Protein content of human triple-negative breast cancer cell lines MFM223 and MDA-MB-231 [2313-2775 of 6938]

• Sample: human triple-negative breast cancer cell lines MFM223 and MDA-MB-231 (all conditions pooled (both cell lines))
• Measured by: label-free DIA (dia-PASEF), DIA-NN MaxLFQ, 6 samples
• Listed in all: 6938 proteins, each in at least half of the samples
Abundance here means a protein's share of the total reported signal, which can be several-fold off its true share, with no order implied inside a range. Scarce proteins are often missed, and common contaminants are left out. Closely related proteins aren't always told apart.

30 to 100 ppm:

• AACS
• ABHD16A
• ABR
• ACAA1
• ACAD8
• ACAD9
• ACBD5
• ACBD6
• ACOT1
• ACTR10
• ADD1
• ADNP
• ADO
• AGPAT1
• AGPAT5
• AHCTF1
• AIG1
• ALDOC
• ALG8
• ANO10
• ANXA8
• AP1G2
• AP2A2
• APOD
• ARAF
• ARFGAP2
• ARHGAP29
• ARHGAP5
• ARHGEF11
• ARHGEF16
• ASCC3
• ASL
• ASMTL
• ATG16L1
• ATL2
• ATP5MK
• ATP6AP1
• ATP6V1C1
• ATP9A
• BACC1
• BAD
• BCAS2
• BCAT1
• BCL9L
• BCOR
• BCR
• BDH2
• BIN1
• BMS1
• BNIP1
• BRIX1
• BST2
• BTAF1
• C5orf22
• C8orf33
• CAMSAP1
• CASP3
• CASP6
• CBX5
• CCDC12
• CCDC93
• CCN1
• CCZ1B/CCZ1
• CD276
• CDC20
• CDC34
• CDK9
• CDKAL1
• CDV3
• CEP170
• CEP55
• CERT1
• CGGBP1
• CHCHD4
• CHMP2A
• CHMP2B
• CISD1
• CLIC3
• CLIP1
• CLPB
• CLPTM1L
• CLU
• CNPY3
• COG3
• COPS2
• COX16
• CPPED1
• CPS1
• CPSF2
• CPSF3
• CSNK2A2
• CSTF3
• CTDP1
• CTH
• CUL3
• CWC15
• DAP3
• DCK
• DCPS
• DCTN4
• DCTN5
• DDX43
• DDX50
• DDX56
• DIDO1
• DLG5
• DNAJC13
• DNAJC3
• DNAJC8
• DNTTIP2
• DOCK7
• DOCK9
• DOP1B
• DPP9
• DUSP12
• DYNC1LI2
• EAPP
• EARS2
• EIF2D
• ELMOD2
• ELP2
• EMC4
• ENDOD1
• EPS8
• EPS8L1
• ERC1
• ERGIC3
• ERI1
• ERMP1
• ESD
• EVPL
• EXOSC1
• EXOSC10
• EXOSC4
• FANCD2
• FBXO22
• FBXO4
• FDXR
• FKBP9
• FLOT2
• FLYWCH2
• FMNL1
• FNBP1
• FNBP1L
• FNTA
• FXR1
• GABPA
• GALNT3
• GATAD2B
• GATB
• GGT3P/GGT1
• GLG1
• GLMN
• GNL3L
• GOLGA4
• GOLPH3
• GORAB
• GOSR1
• GPAA1
• GPATCH4
• GPR107
• GRN
• GSK3A
• GTF3C5
• HDDC3
• HECTD3
• HID1
• HIP1R
• HOOK3
• HS1BP3
• HSD17B11
• IDI1
• IFIT2
• IFT140
• IGBP1
• IGF2BP2
• IL18
• IMP3
• INTS1
• INTS11
• IPO11
• IRF2BP2
• ISG15
• ISG20
• ITCH
• IWS1
• JMJD6
• KDM1A
• KDM2A
• KIAA1143
• KIF2A
• KIF4A
• KNOP1
• KNTC1
• KRR1
• KYNU
• LACTB
• LARS2
• LDLR
• LPP
• LPXN
• LSM14B
• LUZP1
• LYPLAL1
• MAPK9
• MARCKS
• MARK3
• MBD2
• MDP1
• MEAF6
• MECP2
• MGAT1
• MGAT2
• MGME1
• MIA2
• MMAB
• MMS19
• MNAT1
• MORC2
• MOSPD2
• MPG
• MPI
• MPRIP
• MRPL15
• MRPL16
• MRPL3
• MRPL58
• MRPL9
• MRRF
• MTAP
• MTMR6
• MTOR
• MTPAP
• MXRA7
• MYEF2
• MYL9
• MYO1E
• MYO9B
• NABP1
• NACC1
• NADK2
• NAGA
• NAT1
• NCAPG
• NCOR2
• NDUFA12
• NDUFB7
• NELFCD
• NFU1
• NIF3L1
• NIFK
• NIPSNAP1
• NIT1
• NKAP
• NLE1
• NME7
• NMNAT1
• NPTN
• NR2F6
• NRP1
• NSUN5
• NT5C2
• NT5C3A
• NT5DC1
• NUDCD3
• NUDT4B
• NUP50
• NUP54
• OAS3
• OGA
• OGFR
• OTUD4
• OXA1L
• PANK4
• PANX1
• PATJ
• PBXIP1
• PCNP
• PDCD2L
• PDHX
• PDK3
• PFKFB2
• PIGK
• PIN4
• PIP4K2B
• PKMYT1
• PKN2
• PKP2
• PLCB3
• PLCG1
• PLK1
• PNO1
• PNPLA6
• POLD2
• POLR1A
• POLR2J/POLR2J3
• POLRMT
• PPAN
• PPIE
• PPIG
• PPIL4
• PPP2R1B
• PPP6R1
• PPT1
• PREPL
• PRKCA
• PRMT3
• PRORP
• PROSER2
• PRRC2B
• PSIP1
• PTGFRN
• PTMA
• PTPN12
• PTPRF
• PTPRJ
• PUM1
• PURB
• PUS1
• PUS7
• PYCR1
• QDPR
• QPCTL
• QRICH1
• RAB27A
• RAB3GAP1
• RABIF
• RAD18
• RAD21
• RALGAPB
• RAP2C
• RAPH1
• RARS2
• RBBP5
• RBM26
• RBM28
• RBM34
• RBM47
• REPS1
• REXO2
• RING1
• RIPK1
• RMDN1
• RNF214
• RNF40
• RNMT
• RO60
• RPL7L1
• RPP30
• RPP38
• RRAS2
• RTF2
• RTN4IP1
• RUSF1
• RWDD1
• RXRB
• SCD
• SCIN
• SDCBP
• SDF2
• SDF4
• SEPTIN10
• SEPTIN8
• SHMT1
• SIPA1L3
• SLC16A1
• SLC25A4
• SLC25A46
• SLC35E1
• SLC44A1
• SMAD2
• SMARCC2
• SMIM7
• SNAP23
• SNX5
• SOD2
• SPINT2
• SPR
• SPRY4
• SPRYD4
• SPRYD7
• SRPK2
• SSU72
• STAG2
• STAM
• STK38
• STK38L
• STRN4
• STX4
• SUGP1
• SUPT4H1
• TACC1
• TACO1
• TACSTD2
• TAOK3
• TASOR2
• TAX1BP1
• TBC1D23
• TBC1D4
• TBC1D5
• TBL1X
• TEX10
• TFAP2C
• TFG
• TGFBR1
• THOC5
• TIMM50
• TIMM9
• TJP1
• TK1
• TKFC
• TMED7
• TMEM126A
• TMEM214
• TMEM63A
• TNFRSF12A
• TNPO2
• TOMM5
• TP53
• TP53BP1
• TRAPPC8
• TRIM24
• TRMT1
• TRMT2A
• TRNT1
• TSFM
• TSPAN14
• TTC38
• TTC9C
• UAP1L1
• UBE2Q1
• UBE3C
• UBE4B
• UCHL3
• UHRF1
• UNG
• UPP1
• UTP14A
• UTRN
• VAC14
• VASP
• VPS33A
• VPS33B
• VPS50
• WASHC3
• WASHC4
• WDR33
• WDR43
• WDR44
• WIPI2
• XAB2
• XRCC1
• YBX1
• YIPF6
• ZBTB40
• ZC3H15
• ZC3H18
• ZFC3H1
• ZFP36L1
• ZFP91
• ZFYVE16
• ZNF729
• ZNG1F/ZNG1C/ZNG1E/…